## Sus scrofa Eukaryotic translation initiation factor 2 subunit beta (EIF2S2)

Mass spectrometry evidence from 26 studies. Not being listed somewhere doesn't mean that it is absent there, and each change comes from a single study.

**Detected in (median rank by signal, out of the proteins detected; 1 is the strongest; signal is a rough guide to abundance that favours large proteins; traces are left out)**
  pancreatic ductal organoids  rank 510 of 8300 (1 study)
  endometrium  rank 410 of 5100 (1 study)
  pancreas  rank 920 of 6500 (2 studies, 780 to 1100)
  kidney  rank 760 of 3300 (1 study)
  ileum  rank 790 of 3300 (1 study)
  anterior pituitary cells  rank 1200 of 6400 (1 study)
  IPEC-J2 cells  rank 680 of 2000 (1 study)
  peripheral blood mononuclear cells  rank 800 of 2800 (1 study)
  right atrium  rank 1200 of 5200 (1 study)
  skeletal muscle  rank 480 of 780 (1 study)
  IPEC-J2 cells (Sus scrofa with Salmonella enterica)  rank 790 of 2100 (1 study)
  left ventricle  rank 1200 of 5000 (1 study)
  stomach fundus  rank 860 of 2400 (1 study)
  right ventricle  rank 1200 of 5000 (1 study)
  left atrium  rank 1300 of 5200 (1 study)
  skeletal muscle  rank 1100 of 3000 (1 study)
  lung  rank 1100 of 2800 (2 studies, 560 to 1600)
  liver  rank 1300 of 3700 (2 studies, 1200 to 1300)
  lung  rank 1400 of 4200 (2 studies, 1300 to 1500)
  duodenum  rank 1400 of 3500 (1 study)
  granulosa cells  rank 1400 of 3700 (2 studies, 1000 to 1900)
  fermented sausage (Sus scrofa with Lactococcus lactis)  rank 1100 of 1900 (1 study)
  jejunum  rank 1400 of 3500 (1 study)
  airway leukocytes  rank 1200 of 2400 (1 study)
  lung lower lobe  rank 1400 of 3200 (1 study)
  lung upper lobe  rank 1400 of 2900 (1 study)
  longissimus dorsi muscle  rank 1900 of 5100 (1 study)
  stomach pylorus  rank 1500 of 3000 (1 study)
  breast  rank 1400 of 2200 (1 study)
  cerebral cortex  rank 2200 of 4600 (1 study)
  caudate nucleus  rank 2400 of 5100 (1 study)
  heart left ventricle  rank 2100 of 3500 (1 study)
  proximal colon  rank 2300 of 3500 (1 study)

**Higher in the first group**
  6 months vs 0 months old, small-body Lijiang pigs — longissimus dorsi muscle of small-body Lijiang pigs — 1.6× (n=3)